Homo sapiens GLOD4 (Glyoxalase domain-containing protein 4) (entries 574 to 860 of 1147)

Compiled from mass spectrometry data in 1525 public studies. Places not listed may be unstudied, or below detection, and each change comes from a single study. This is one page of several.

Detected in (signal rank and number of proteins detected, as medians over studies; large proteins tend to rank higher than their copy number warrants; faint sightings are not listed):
* brown adipocytes | rank 870 of 3100 (1 study)
* endometrial organoids | rank 510 of 1100 (1 study)
* granulosa cells | rank 1000 of 4000 (4 studies, 790 to 1900)
* HPAF-II cells | rank 820 of 2700 (3 studies, 630 to 880)
* platelets | rank 910 of 3300 (6 studies, 610 to 1000)
* MDA-MB-436 cells | rank 640 of 1600 (1 study)
* esophagus | rank 930 of 3400 (5 studies, 450 to 1400)
* cardiac fibroblasts | rank 900 of 3200 (2 studies, 850 to 950)
* embryonic stem cells | rank 1300 of 7100 (6 studies, 280 to 1800)
* IMR-90 cells | rank 1400 of 7500 (1 study)
* heart left ventricle | rank 1000 of 4300 (4 studies, 750 to 1700)
* BEAS-2B cells | rank 800 of 2500 (3 studies, 400 to 1200)
* SK-N-SH cells (Homo sapiens with West Nile virus) | rank 910 of 3200 (1 study)
* H4 neuroglioma cells | rank 940 of 3500 (1 study)
* A431/CCKBR cells | rank 950 of 3500 (1 study)
* left atrial appendage | rank 750 of 2200 (1 study)
* Huh7 cells (Homo sapiens with Severe acute respiratory syndrome coronavirus 2) | rank 1400 of 7600 (1 study)
* SaOS-2 cells | rank 1300 of 7000 (1 study)
* mitral valve | rank 880 of 3000 (1 study)
* bone marrow mesenchymal stromal cells | rank 1100 of 4800 (2 studies, 960 to 1300)
* colon organoids | rank 940 of 3300 (3 studies, 530 to 1200)
* activated CD4+ T cells | rank 960 of 3400 (1 study)
* stem cell-derived cerebral organoids | rank 1200 of 5600 (1 study)
* sperm | rank 1000 of 4000 (7 studies, 360 to 1700)
* naive pluripotent stem cells | rank 1100 of 4300 (1 study)
* SQ20B cells | rank 940 of 3200 (1 study)
* KMS-34 cells | rank 1100 of 4700 (1 study)
* peripheral blood AML blasts | rank 1200 of 5500 (1 study)
* monocyte-derived dendritic cells | rank 760 of 2100 (1 study)
* hESC-derived organoids | rank 1400 of 7200 (1 study)
* occipital cortex | rank 1000 of 3800 (1 study)
* bronchial epithelial cells (Homo sapiens with Severe acute respiratory syndrome coronavirus 2) | rank 1200 of 5400 (1 study)
* pericytes (Homo sapiens with Severe acute respiratory syndrome coronavirus 2) | rank 1300 of 6500 (1 study)
* LN-18 cells | rank 790 of 2300 (1 study)
* Hs68 cells | rank 570 of 1200 (1 study)
* A375 cells | rank 1300 of 5600 (14 studies, middle half 1000 to 1500)
* SiHa cells (Homo sapiens with Human papillomavirus type 16) | rank 1100 of 3900 (1 study)
* NCI-H23 cells | rank 1200 of 5400 (2 studies, 740 to 1700)
* pancreatic ductal adenocarcinoma xenograft (Homo sapiens with Mus musculus) | rank 890 of 2800 (1 study)
* dental pulp stem cells | rank 1100 of 4400 (1 study)
* SK-N-SH cells (Homo sapiens with Japanese encephalitis virus) | rank 950 of 3200 (1 study)
* breast cell lines | rank 820 of 2300 (1 study)
* DKFZ-BT40 cells | rank 1300 of 5600 (1 study)
* ileal surface epithelium | rank 550 of 1100 (1 study)
* trigeminal ganglion | rank 810 of 2300 (1 study)
* cerebrospinal fluid | rank 540 of 1000 (5 studies, 440 to 870)
* DKFZ-BT66 cells | rank 1300 of 5700 (1 study)
* U2OS cells | rank 1200 of 5000 (19 studies, middle half 880 to 1400)
* ReN-derived astrocytes | rank 820 of 2300 (1 study)
* SU-DIPGXIII cells | rank 870 of 2600 (1 study)
* tumor pericytes | rank 1300 of 5600 (1 study)
* aqueous humor | rank 630 of 1400 (2 studies, 390 to 860)
* BT40 cells | rank 1200 of 4600 (1 study)
* MDA-MB-415 cells | rank 1100 of 4000 (1 study)
* glomerulus | rank 730 of 1800 (5 studies, 350 to 870)
* 92-1 cells | rank 930 of 2900 (1 study)
* skeletal muscle organoids | rank 520 of 920 (1 study)
* soleus muscle | rank 1200 of 4700 (2 studies, 510 to 1800)
* HMy2.C1R cells | rank 1500 of 7700 (1 study)
* alveolar type 2 epithelial cells | rank 880 of 2600 (1 study)
* bone marrow mesenchymal stem cells | rank 1100 of 4000 (3 studies, 610 to 1600)
* internal thoracic artery endothelial cells | rank 950 of 3000 (1 study)
* HepaRG cells | rank 810 of 2200 (3 studies, 810 to 880)
* amygdala | rank 720 of 1700 (1 study)
* H460 cells | rank 1200 of 4800 (2 studies, 730 to 1700)
* metastatic tumor | rank 790 of 2100 (1 study)
* 2102Ep cells | rank 980 of 3200 (1 study)
* Burkitt lymphoma tumor | rank 1200 of 4900 (1 study)
* skin fibroblasts | rank 1100 of 4100 (9 studies, middle half 910 to 1200)
* perirhinal cortex | rank 1200 of 4900 (1 study)
* hepatocyte spheroids | rank 990 of 3200 (3 studies, 770 to 1100)
* low-density neutrophils | rank 1000 of 3200 (1 study)
* T2 cells | rank 1200 of 4700 (1 study)
* carotid artery | rank 820 of 2200 (1 study)
* Huh7 cells (Homo sapiens with SARS coronavirus) | rank 1400 of 6500 (1 study)
* circulating osteoprogenitor cells | rank 940 of 2900 (1 study)
* RPE1 cells | rank 1100 of 3800 (4 studies, 720 to 1200)
* temporal cortex | rank 1200 of 4800 (2 studies, 900 to 1500)
* visceral adipose tissue | rank 840 of 2300 (3 studies, 420 to 1000)
* lung airway cells | rank 680 of 1500 (1 study)
* NUGC cells | rank 840 of 2200 (1 study)
* pericytes (Homo sapiens with Human immunodeficiency virus 1 with Severe acute respiratory syndrome coronavirus 2) | rank 1400 of 6500 (1 study)
* LM3 cells | rank 1300 of 5300 (1 study)
* SCC61 cells | rank 1000 of 3300 (1 study)
* esophageal epithelium | rank 890 of 2500 (1 study)
* HBEC3-KT cells | rank 1200 of 4600 (1 study)
* BJ fibroblasts | rank 890 of 2500 (1 study)
* bone marrow mesenchymal progenitor cells | rank 1100 of 3500 (1 study)
* iris | rank 940 of 2800 (1 study)
* sural nerve | rank 540 of 920 (1 study)
* iPSC-derived cardiac cells | rank 1500 of 6800 (1 study)
* Capan-2 cells | rank 880 of 2400 (3 studies, 580 to 910)
* HPDE cells | rank 900 of 2500 (1 study)
* NCI-H838 cells | rank 1000 of 3100 (1 study)
* SiHa cells | rank 680 of 1400 (1 study)
* intermediate monocytes | rank 1200 of 4100 (1 study)
* SK-MEL-28 cells | rank 1500 of 7000 (2 studies, 970 to 2000)
* lymphoblastoid cells | rank 1100 of 3600 (2 studies, 720 to 1400)
* HT-1080 cells | rank 1300 of 5000 (5 studies, 1000 to 1800)
* SNU-423 cells | rank 1500 of 6600 (1 study)
* Caki-2 cells | rank 820 of 2100 (2 studies, 540 to 1100)
* THP-1 macrophages | rank 1200 of 4800 (7 studies, 860 to 1500)
* ECRF24 cells | rank 1000 of 3300 (1 study)
* exocrine pancreas parenchyma | rank 900 of 2500 (1 study)
* SK-N-SH cells | rank 1000 of 3300 (1 study)
* iPSC-derived neural stem cells (Homo sapiens with Dengue virus) | rank 700 of 1500 (1 study)
* PL45 cells | rank 910 of 2500 (1 study)
* MUTZ-3 cells | rank 1200 of 4200 (1 study)
* spinal cord | rank 520 of 820 (1 study)
* sonicate fluid | rank 790 of 1900 (2 studies, 350 to 1200)
* iPSC-derived neural stem cells | rank 710 of 1500 (1 study)
* CD8+ CAR-T cells | rank 1500 of 6400 (1 study)
* HL-60 cells | rank 1300 of 4800 (4 studies, 690 to 1500)
* iPSC-derived endothelial cells | rank 1500 of 6700 (1 study)
* NCI-H292 cells | rank 830 of 2000 (1 study)
* NCH82 cells | rank 940 of 2600 (1 study)
* EGI-1 cells | rank 1400 of 5800 (1 study)
* thyroid | rank 820 of 1900 (3 studies, 420 to 1000)
* Hs 578T cells | rank 1400 of 5600 (2 studies, 520 to 2300)
* KM12L4a cells | rank 1400 of 5600 (1 study)
* BT12 cells | rank 910 of 2400 (1 study)
* maternal-fetal contact region | rank 650 of 1200 (1 study)
* Huh7 cells (Homo sapiens with MERS coronavirus) | rank 1600 of 6900 (1 study)
* wound fluid | rank 520 of 750 (1 study)
* OVSAHO cells | rank 1300 of 5000 (1 study)
* JHOC-5 cells | rank 1600 of 6900 (2 studies, 1400 to 1700)
* NT2-D1 cells | rank 1300 of 4800 (1 study)
* urine | rank 890 of 2200 (5 studies, 800 to 1300)
* giant cell tumor of bone cells | rank 1600 of 7000 (1 study)
* Ewing sarcoma cells | rank 1600 of 7300 (1 study)
* skeletal muscle fibers | rank 910 of 2300 (6 studies, 730 to 1000)
* C-33 A cells | rank 700 of 1400 (1 study)
* H292 cells | rank 780 of 1700 (1 study)
* left ventricle myocardium | rank 980 of 2700 (1 study)
* monocytes (Homo sapiens with Zika virus) | rank 1000 of 2800 (1 study)
* patient-derived tumoroids | rank 1600 of 6600 (1 study)
* trophectoderm stem cells | rank 1000 of 3000 (1 study)
* surgical drain fluid | rank 780 of 1700 (1 study)
* heart | rank 1000 of 2800 (5 studies, 610 to 1400)
* Huh-7 Lunet cells | rank 1000 of 2700 (1 study)
* SUIT-2 cells | rank 920 of 2300 (2 studies)
* appendix | rank 860 of 2000 (1 study)
* endometrial stromal cells | rank 690 of 1300 (1 study)
* C-28/I2 cells | rank 1200 of 3800 (1 study)
* breast lobules | rank 580 of 900 (1 study)
* right ventricle myocardium | rank 1000 of 2600 (1 study)
* kidney tubules | rank 1400 of 5000 (1 study)
* prostate cancer cells | rank 1800 of 8400 (2 studies, 610 to 2900)
* NCM460 cells | rank 720 of 1300 (1 study)
* myotubes | rank 1100 of 3500 (2 studies, 1100 to 1200)
* myoblasts | rank 1000 of 2700 (2 studies, 830 to 1200)
* foreskin fibroblasts | rank 1100 of 3000 (3 studies, 710 to 1400)
* SeAx cells | rank 1200 of 3500 (1 study)
* WPMY-1 cells | rank 1100 of 3100 (1 study)
* duodenum | rank 760 of 1500 (1 study)
* amniotic fluid | rank 830 of 1700 (2 studies, 810 to 850)
* UPMM3 cells | rank 1100 of 3200 (1 study)
* HFF-1 cells (Homo sapiens with Monkeypox virus) | rank 1100 of 3000 (1 study)
* HEK293T cells (Homo sapiens with Severe acute respiratory syndrome coronavirus 2) | rank 1500 of 5200 (1 study)
* aortic smooth muscle cells | rank 1500 of 5300 (1 study)
* testicular peritubular cells | rank 1000 of 2600 (2 studies, 810 to 1300)
* A375R cells | rank 1600 of 5600 (1 study)
* bronchial epithelial cells | rank 1300 of 3700 (3 studies, 990 to 1300)
* SUM159PT cells | rank 1600 of 6000 (4 studies, 1000 to 1600)
* Hs 766T cells | rank 1000 of 2400 (2 studies, 990 to 1000)
* LN-229 cells | rank 1100 of 2900 (1 study)
* oocytes | rank 910 of 1900 (1 study)
* tubulointerstitium | rank 750 of 1300 (1 study)
* SNU-387 cells | rank 1700 of 6300 (2 studies, 820 to 2500)
* CFPAC-1 cells | rank 980 of 2200 (2 studies)
* epiretinal membrane | rank 710 of 1200 (1 study)
* HCCLM3 cells | rank 1600 of 5800 (1 study)
* SK-N-BE(2)-C cells | rank 1400 of 4700 (1 study)
* QH cells | rank 1300 of 3500 (1 study)
* blood platelets | rank 1100 of 2600 (4 studies, 470 to 2100)
* metastatic pancreatic ductal adenocarcinoma tumor | rank 1800 of 7000 (1 study)
* fibroblasts (Homo sapiens with Human betaherpesvirus 5) | rank 1800 of 6900 (1 study)
* astrocytes (Homo sapiens with Severe acute respiratory syndrome coronavirus 2) | rank 1600 of 5600 (1 study)
* liver sinusoidal endothelial cells | rank 1800 of 6800 (1 study)
* glioblastoma stem cells | rank 1300 of 3400 (1 study)
* macrophages | rank 1300 of 3600 (2 studies, 940 to 1700)
* gastric tumor tissue immune cells | rank 880 of 1600 (1 study)
* pericytes | rank 1800 of 6500 (1 study)
* embryo | rank 750 of 1200 (1 study)
* tumor-associated macrophages | rank 1500 of 4700 (2 studies, 710 to 2300)
* NIH:OVCAR-3 cells | rank 1500 of 4900 (1 study)
* neuroblastoma cells | rank 870 of 1600 (3 studies, 360 to 1100)
* acute myeloid leukemia cells | rank 1400 of 4300 (1 study)
* HFE cells | rank 910 of 1700 (1 study)
* pelvis | rank 1600 of 5400 (1 study)
* HD-MB03 cells | rank 1500 of 4300 (2 studies, 1200 to 1800)
* intervertebral disc | rank 840 of 1400 (1 study)
* BE(2)-C cells | rank 1700 of 5400 (2 studies, 1600 to 1800)
* SUIT-2.028 cells | rank 940 of 1700 (1 study)
* NCI-H1650 cells | rank 1300 of 3300 (1 study)
* cultured adipocytes | rank 1800 of 6000 (1 study)
* CHLA-266 cells | rank 1200 of 2700 (1 study)
* pancreatic ductal adenocarcinoma cells | rank 870 of 1400 (1 study)
* meibomian gland carcinoma cells | rank 1400 of 3800 (1 study)
* skeletal muscle myotubes | rank 1300 of 3400 (2 studies, 1100 to 1600)
* blastocyst | rank 1700 of 5800 (1 study)
* prostate tumor xenograft | rank 900 of 1500 (1 study)
* cholangiocytes | rank 2000 of 7500 (1 study)
* OE33 cells | rank 1600 of 4600 (2 studies, 1300 to 1900)
* RCC4 cells | rank 1900 of 6300 (1 study)
* cytotrophoblast progenitor cells | rank 1300 of 2900 (1 study)
* valve interstitial cells | rank 2000 of 7600 (1 study)
* urothelial tumor cells | rank 1400 of 3700 (1 study)
* WM-266-4 cells | rank 1200 of 2500 (1 study)
* glioma stem cells | rank 2000 of 7000 (3 studies, 410 to 2000)
* KYSE-270 cells | rank 2100 of 8300 (1 study)
* Caki-1 cells | rank 1200 of 2800 (2 studies, 1100 to 1400)
* placental villi (Homo sapiens with Zika virus) | rank 1300 of 3200 (1 study)
* gingiva | rank 900 of 1400 (1 study)
* astrocytes (Homo sapiens with Human immunodeficiency virus 1 with Severe acute respiratory syndrome coronavirus 2) | rank 1800 of 5600 (1 study)
* pancreatic stroma | rank 1100 of 2000 (1 study)
* SK-MEL-239 cells | rank 1600 of 4700 (1 study)
* HFF-1 cells (Homo sapiens with Human betaherpesvirus 5) | rank 1700 of 5100 (1 study)
* cardiac microtissue | rank 1400 of 3300 (1 study)
* BxPC-3 cells | rank 1400 of 3300 (3 studies, 880 to 1400)
* MO3.13 cells | rank 1400 of 3200 (1 study)
* MCF7-TR cells | rank 1400 of 3100 (1 study)
* adipocytes | rank 1500 of 3700 (2 studies, 1300 to 1700)
* sputum | rank 1100 of 1800 (3 studies, 500 to 1100)
* H1975 cells | rank 1400 of 3000 (1 study)
* myocardium | rank 1300 of 2800 (1 study)
* pelvis bone marrow | rank 1900 of 5500 (1 study)
* OMM2.3 cells | rank 1400 of 3300 (1 study)
* WI-38 cells | rank 1300 of 2500 (1 study)
* HMC3 cells | rank 2300 of 8100 (2 studies, 1600 to 3000)
* SU.86.86 cells | rank 2300 of 7900 (1 study)
* ACH-3P cells | rank 1300 of 2600 (1 study)
* SGBS preadipocytes | rank 1300 of 2600 (1 study)
* HCA2 fibroblasts | rank 1200 of 2000 (1 study)
* parietal cortex | rank 1600 of 3700 (1 study)
* white blood cells | rank 1200 of 2100 (2 studies, 360 to 2100)
* muscle-tendon tissue | rank 1500 of 3000 (1 study)
* Purkinje cells | rank 1600 of 3400 (1 study)
* 786-O cells | rank 1200 of 1900 (2 studies, 960 to 1400)
* middle temporal gyrus | rank 1600 of 3200 (1 study)
* melanoma tumor | rank 1400 of 2700 (1 study)
* H226 cells | rank 1600 of 3100 (1 study)
* adipose-derived stem cells | rank 1500 of 3100 (1 study)
* N/TERT keratinocytes | rank 1900 of 4700 (1 study)
* 451Lu cells | rank 1800 of 4000 (1 study)
* type 2 skeletal muscle fibers | rank 1200 of 1900 (1 study)
* OVCAR-3 cells | rank 2600 of 8700 (2 studies, 850 to 4400)
* infected red blood cells (Plasmodium falciparum with Homo sapiens) | rank 1200 of 1900 (1 study)
* Tig120 fibroblasts | rank 1700 of 3500 (1 study)
* placental villi | rank 1600 of 3200 (1 study)
* H1944 cells | rank 1500 of 2700 (1 study)
* ERα-CALUX cells | rank 2000 of 4700 (1 study)
* Patu-T cells | rank 1500 of 2800 (1 study)
* skull bone marrow | rank 1900 of 4300 (1 study)
* H1688 cells | rank 1400 of 2200 (1 study)
* CD4+ CAR-T cells | rank 2100 of 5100 (1 study)
* type 1 skeletal muscle fibers | rank 1300 of 1900 (1 study)
* proximal tubular epithelial cells | rank 2500 of 6400 (1 study)
* bone marrow stromal stem cells | rank 1900 of 3700 (1 study)
* urothelial tumoroids | rank 2000 of 3800 (1 study)
* epithelium overlying fibroblastic foci | rank 1600 of 2500 (1 study)
* NCI-H929 cells | rank 3000 of 8500 (1 study)
* HSMM-C3 cells | rank 2100 of 4100 (1 study)
* bile duct | rank 2200 of 4600 (1 study)
* NCI-H1568 cells | rank 2800 of 7200 (1 study)
* OV231 cells | rank 2800 of 7200 (1 study)
* hepatic stellate cells | rank 2700 of 6400 (1 study)
* sensorimotor cortex | rank 1900 of 3200 (1 study)
* SCaBER cells | rank 2700 of 5400 (1 study)
* 3D bone model | rank 2100 of 3300 (1 study)
* induced hepatocytes | rank 2900 of 5900 (1 study)
* CuFi-5 cells | rank 2400 of 3700 (1 study)
* D283 Med cells | rank 3900 of 9600 (1 study)
* TIG-3 cells | rank 3400 of 6700 (1 study)
* PEO1 cells | rank 3500 of 6300 (1 study)
* HK-2 cells | rank 3000 of 4600 (2 studies, 3000 to 3100)
* vertebra bone marrow | rank 3400 of 5400 (1 study)
* N/TERT-1 keratinocytes | rank 4600 of 6900 (1 study)

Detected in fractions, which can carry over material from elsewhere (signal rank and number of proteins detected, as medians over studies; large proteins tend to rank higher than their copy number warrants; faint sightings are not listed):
* fibroblasts, cytosol | rank 150 of 6100 (1 study)
* MCF-7 cells, culture medium | rank 48 of 580 (1 study)
* fibroblasts, cytosol (Homo sapiens with Murine respirovirus) | rank 160 of 5900 (1 study)
* LS1034 cells, culture medium | rank 190 of 5700 (1 study)
* THP-1 cells, culture medium | rank 130 of 2000 (1 study)
* seminal plasma, extracellular vesicles | rank 150 of 2200 (1 study)
* SW480 cells, culture medium | rank 200 of 3700 (2 studies, 140 to 260)
* MHCC97L cells, culture medium | rank 120 of 1100 (1 study)
* retina, lysis buffer extract | rank 270 of 4400 (1 study)